PFDN5 – Prefoldin subunit 5, Gallus gallus [A0A1D5NXK7]

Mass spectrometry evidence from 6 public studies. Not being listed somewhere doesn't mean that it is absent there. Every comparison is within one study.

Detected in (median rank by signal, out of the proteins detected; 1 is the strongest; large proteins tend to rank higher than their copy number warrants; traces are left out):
- DT40 cells	no. 1100 of 5100 (2 studies, 890 to 1400)
- brain	no. 1500 of 6300 (1 study)
- midbrain	no. 2500 of 5800 (1 study)
- liver	no. 2800 of 5300 (1 study)
- chondrogenic micromass culture	no. 4100 of 5900 (1 study)

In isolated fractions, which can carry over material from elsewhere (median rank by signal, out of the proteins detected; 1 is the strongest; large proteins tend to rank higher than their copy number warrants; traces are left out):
- DT40 cells, chromatin	no. 870 of 5700 (1 study)

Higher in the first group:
- chondrogenic micromass cultures from chicken embryonic limb bud chondroprogenitor cells; day 15 vs day 1 of chondrogenic culture: 1.6-fold (n=3)